## ZMO0495 – Translocation and assembly module TamB C-terminal domain-containing protein, Zymomonas mobilis

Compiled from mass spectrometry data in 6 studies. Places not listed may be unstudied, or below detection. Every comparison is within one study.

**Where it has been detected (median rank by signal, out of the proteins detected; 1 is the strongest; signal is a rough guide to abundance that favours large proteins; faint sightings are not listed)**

- cultured cells; #1000 of 1600 (5 studies, 960 to 1100)

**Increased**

- Zymomonas mobilis ZM4 cells grown in rich medium with glucose; aerobic vs anaerobic growth, rich medium, growth phase: 4.6-fold (n=3)
- Zymomonas mobilis ZM4 cells grown in rich medium with glucose; aerobic vs anaerobic growth, rich medium, stationary phase: 3.2-fold (n=3)

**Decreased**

- Zymomonas mobilis ZM4 cultures grown anaerobically; 50% hydrolysate vs minimal medium: 2.2-fold (n=3)
- Zymomonas mobilis ZM4 cultures grown anaerobically; 100% hydrolysate vs minimal medium: 2.1-fold (n=3)
- Zymomonas mobilis ZM4 cultures grown anaerobically; 0.15 M isobutanol vs untreated minimal medium: 1.8-fold (n=4)